**Danio rerio Adenine phosphoribosyltransferase (aprt)**

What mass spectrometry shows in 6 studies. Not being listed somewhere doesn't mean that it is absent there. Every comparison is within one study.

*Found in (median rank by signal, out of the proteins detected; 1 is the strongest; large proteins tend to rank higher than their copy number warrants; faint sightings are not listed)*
- PAC2 cells: no. 340 of 6400 (1 study)
- larval trunk: no. 1300 of 5700 (1 study)
- liver: no. 1400 of 5200 (1 study)
- sperm: no. 2400 of 4700 (1 study)
- larva: no. 2900 of 6000 (1 study)
- atrium: no. 3300 of 5300 (1 study)